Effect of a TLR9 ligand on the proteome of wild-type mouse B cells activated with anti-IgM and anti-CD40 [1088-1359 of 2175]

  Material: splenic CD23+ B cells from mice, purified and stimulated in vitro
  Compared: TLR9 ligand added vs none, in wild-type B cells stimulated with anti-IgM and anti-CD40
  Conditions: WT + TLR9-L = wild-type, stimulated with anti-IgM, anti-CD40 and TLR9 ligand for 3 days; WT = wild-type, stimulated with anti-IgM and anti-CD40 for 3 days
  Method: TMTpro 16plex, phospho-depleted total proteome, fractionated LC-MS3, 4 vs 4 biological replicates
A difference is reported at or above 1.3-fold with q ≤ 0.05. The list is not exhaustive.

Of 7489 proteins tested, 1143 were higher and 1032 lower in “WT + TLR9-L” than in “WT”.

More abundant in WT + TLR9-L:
gene	fold	replicates_agreeing
Mapkap1	1.5×	4/4
Dars1	1.5×	4/4
Mars1	1.5×	4/4
Cltc	1.5×	4/4
Twf1	1.5×	4/4
Wdr7	1.5×	4/4
Gm11127	1.5×	4/4
Fuca2	1.5×	4/4
Myo19	1.5×	4/4
Tet3	1.5×	4/4
A0A2S0DFH2	1.5×	4/4
Agpat4	1.5×	4/4
Ca2	1.5×	4/4
Usb1	1.5×	4/4
Arl6	1.5×	4/4
Slfn5	1.5×	4/4
Fam117a	1.5×	4/4
Brox	1.5×	4/4
Mospd2	1.5×	4/4
Plbd1	1.5×	4/4
Ppip5k1	1.5×	4/4
Os9	1.5×	4/4
Sec11c	1.5×	4/4
Csde1	1.5×	4/4
Tspan31	1.5×	4/4
Atp8a1	1.5×	4/4
Ncoa1	1.5×	4/4
Mlxip	1.5×	4/4
Tmem9	1.5×	4/4
Chp1	1.5×	4/4
Msi2	1.5×	4/4
Bax	1.5×	4/4
Slc12a2	1.5×	4/4
Fxr2	1.5×	4/4
Klc3	1.5×	4/4
Selenot	1.5×	4/4
Dnajb2	1.5×	4/4
Scarb1	1.5×	4/4
H6pd	1.5×	4/4
Zfp280b	1.5×	4/4
Kctd20	1.5×	4/4
Trim44	1.5×	4/4
Atp13a2	1.5×	4/4
Riok3	1.5×	4/4
Gzf1	1.5×	4/4
Cbfa2t2	1.5×	4/4
Atp11b	1.5×	4/4
Erich1	1.5×	4/4
Xpot	1.5×	4/4
Dnm3	1.5×	4/4
Pde4dip	1.5×	4/4
Mtfr1l	1.5×	4/4
Rpf1	1.5×	4/4
Casp9	1.5×	4/4
Pten	1.5×	4/4
Ccndbp1	1.5×	4/4
Arhgap25	1.5×	4/4
Scd2	1.5×	4/4
Pitrm1	1.5×	4/4
Scpep1	1.5×	4/4
Rpl27a	1.5×	4/4
Gla	1.5×	4/4
Hyou1	1.5×	4/4
Tec	1.5×	4/4
Pnpla8	1.5×	4/4
Gtpbp4	1.5×	4/4
Castor1	1.5×	4/4
Hnrnpll	1.5×	4/4
Ckap4	1.5×	4/4
Irak3	1.5×	4/4
Pgs1	1.5×	4/4
Ulk1	1.5×	4/4
Dhx33	1.5×	4/4
Cd79b	1.5×	4/4
Rpl24	1.5×	4/4
Rbm41	1.5×	4/4
Suclg2	1.5×	4/4
Vps37c	1.5×	4/4
Abcf2	1.5×	4/4
Helb	1.5×	4/4
Mgat4a	1.5×	4/4
Pgm2	1.5×	4/4
Hsph1	1.5×	4/4
Wipi2	1.5×	4/4
Fancl	1.5×	4/4
Eif2b1	1.5×	4/4
Ccdc43	1.5×	4/4
Ube2j1	1.5×	4/4
Hdlbp	1.5×	4/4
Rnf126	1.5×	4/4
Scp2	1.5×	4/4
Helz2	1.5×	4/4
Noc3l	1.5×	4/4
Fndc3a	1.5×	4/4
Zfp971	1.5×	4/4
Alkbh5	1.5×	4/4
Gbp7	1.5×	4/4
Ahcyl2	1.5×	4/4
Atp13a3	1.5×	4/4
Atl2	1.5×	4/4
Galns	1.5×	4/4
Rbl2	1.5×	4/4
A0A0D5ZY64	1.5×	4/4
Gse1	1.5×	4/4
Abca2	1.5×	4/4
Wdtc1	1.5×	4/4
Zmat3	1.5×	4/4
Tbcel	1.5×	4/4
Gpd1l	1.5×	4/4
Ift74	1.5×	4/4
Psph	1.5×	4/4
Heatr5a	1.5×	4/4
Mterf3	1.5×	4/4
Luzp1	1.5×	4/4
Dna2	1.5×	4/4
Creld2	1.5×	4/4
Daam1	1.5×	4/4
Zfp36l2	1.5×	4/4
Phykpl	1.5×	4/4
Nxn	1.5×	4/4
Endou	1.5×	4/4
Plekhm1	1.5×	4/4
Utp6	1.5×	4/4
Lrch1	1.5×	4/4
Psmd12	1.5×	4/4
Clta	1.5×	4/4
Gnl3l	1.5×	4/4
Ctps1	1.5×	4/4
Ldlrap1	1.5×	4/4
Vps13d	1.5×	4/4
Relch	1.5×	4/4
Cisd1	1.5×	4/4
Hspe1	1.5×	4/4
Sel1l	1.5×	4/4
Hectd4	1.5×	4/4
Suox	1.5×	4/4

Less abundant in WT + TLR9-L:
gene	fold	replicates_agreeing
Rbl1	1.5×	4/4
Xxylt1	1.5×	4/4
Dennd1c	1.5×	4/4
Tspan2	1.5×	4/4
Msantd2	1.5×	4/4
Tdp2	1.5×	4/4
Tnip2	1.5×	4/4
Knl1	1.5×	4/4
Gbp9	1.5×	4/4
Diaph3	1.5×	4/4
Gpx1	1.5×	4/4
Eif1	1.5×	4/4
Cbx3	1.5×	4/4
Znhit3	1.5×	4/4
Nuf2	1.5×	4/4
Gm45785	1.5×	4/4
Rcsd1	1.5×	4/4
S100a10	1.5×	4/4
Exog	1.5×	4/4
Iah1	1.5×	4/4
Cdc20	1.5×	4/4
Slc25a20	1.5×	4/4
Mogs	1.5×	4/4
Ubxn2a	1.5×	4/4
Cutc	1.5×	4/4
Plekhm2	1.5×	4/4
Timm22	1.5×	4/4
Arhgap11a	1.5×	4/4
Epc1	1.5×	4/4
Setd2	1.5×	4/4
Erbin	1.5×	4/4
Armc10	1.5×	4/4
Rap2b	1.5×	4/4
Pou2f1	1.5×	4/4
Oxct1	1.5×	4/4
Casp1	1.5×	4/4
Ndufb8	1.5×	4/4
Ptpre	1.5×	4/4
Cd72	1.5×	4/4
Rara	1.5×	4/4
Oas1a	1.5×	4/4
Ttl	1.5×	4/4
Dcaf12	1.5×	4/4
Cggbp1	1.5×	4/4
Srf	1.5×	4/4
Ece1	1.5×	4/4
Papss1	1.5×	4/4
Pml	1.5×	4/4
Ndufb5	1.5×	4/4
Tmem165	1.5×	4/4
Arhgap9	1.5×	4/4
Ggct	1.4×	4/4
Alcam	1.4×	4/4
Mboat7	1.4×	4/4
Slc2a6	1.4×	4/4
Erh	1.4×	4/4
Arf3	1.4×	4/4
Ehd1	1.4×	4/4
Rrm2	1.4×	4/4
Bard1	1.4×	4/4
Akt3	1.4×	4/4
Trim12a	1.4×	4/4
Zfp397	1.4×	4/4
Tbcb	1.4×	4/4
Q3TQI7	1.4×	4/4
Tada3	1.4×	4/4
Epb41l2	1.4×	4/4
Gpatch4	1.4×	4/4
Ebag9	1.4×	4/4
Gltp	1.4×	4/4
Pfkfb4	1.4×	4/4
Man1a1	1.4×	4/4
Rbks	1.4×	4/4
Ncoa7	1.4×	4/4
Arpp19	1.4×	4/4
Nelfe	1.4×	4/4
Evl	1.4×	4/4
Twf2	1.4×	4/4
Stim2	1.4×	4/4
Cdca7	1.4×	4/4
Cr1l	1.4×	4/4
Tor1aip1	1.4×	4/4
Dpp9	1.4×	4/4
Cap1	1.4×	4/4
Adam10	1.4×	4/4
Mllt3	1.4×	4/4
Chek1	1.4×	4/4
Rab1b	1.4×	4/4
Tmx1	1.4×	4/4
Pole	1.4×	4/4
Atp5pd	1.4×	4/4
U2af1l4	1.4×	4/4
Akr7a2	1.4×	4/4
Ccdc90b	1.4×	4/4
Triobp	1.4×	4/4
Recql5	1.4×	4/4
Myl6	1.4×	4/4
Trpv2	1.4×	4/4
Ap1g2	1.4×	4/4
Nsd2	1.4×	4/4
Cast	1.4×	4/4
H2-Q6	1.4×	4/4
Abcb10	1.4×	4/4
Gins1	1.4×	4/4
Dguok	1.4×	4/4
Peak1	1.4×	4/4
Plgrkt	1.4×	4/4
Isg15	1.4×	4/4
Thumpd1	1.4×	4/4
Fhod1	1.4×	4/4
Tmem41b	1.4×	4/4
Tmem38b	1.4×	4/4
Mtdh	1.4×	4/4
Bub3	1.4×	4/4
Cwc15	1.4×	4/4
Nd5	1.4×	4/4
Tmppe	1.4×	4/4
Kdm2b	1.4×	4/4
Retreg2	1.4×	4/4
Trim59	1.4×	4/4
Plin3	1.4×	4/4
Galnt4	1.4×	4/4
Spc24	1.4×	4/4
Jpt1	1.4×	4/4
Cchcr1	1.4×	4/4
Ucp2	1.4×	4/4
Esyt1	1.4×	4/4
Dipk1a	1.4×	4/4
Fignl1	1.4×	4/4
Tnfaip8	1.4×	4/4
Cox7a2	1.4×	4/4
Meak7	1.4×	4/4
Zbtb9	1.4×	4/4
Bcap29	1.4×	4/4
Pdik1l	1.4×	4/4
Med19	1.4×	4/4